## Transmembrane protein (PF3D7_0713700) in Plasmodium falciparum

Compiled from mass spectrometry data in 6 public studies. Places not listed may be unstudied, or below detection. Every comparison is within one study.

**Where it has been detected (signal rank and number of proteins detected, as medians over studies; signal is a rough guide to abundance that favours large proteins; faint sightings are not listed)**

* gametocytes | rank 190 of 4300 (1 study)
* stage V gametocytes | rank 380 of 2300 (1 study)
* cultured cells | rank 570 of 3800 (2 studies, 430 to 710)
* asexual blood stage (Plasmodium falciparum with Homo sapiens) | rank 940 of 5900 (1 study)
* cultured cells (Plasmodium falciparum with Homo sapiens) | rank 890 of 2500 (1 study)

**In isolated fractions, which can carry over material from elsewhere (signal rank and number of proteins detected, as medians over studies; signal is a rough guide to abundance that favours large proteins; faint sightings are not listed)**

* gametocytes, 25-35% sucrose fraction | rank 20 of 1600 (1 study)
* gametocytes, 35-45% sucrose fraction | rank 56 of 1700 (1 study)
* gametocytes, 45-60% sucrose fraction | rank 58 of 1700 (1 study)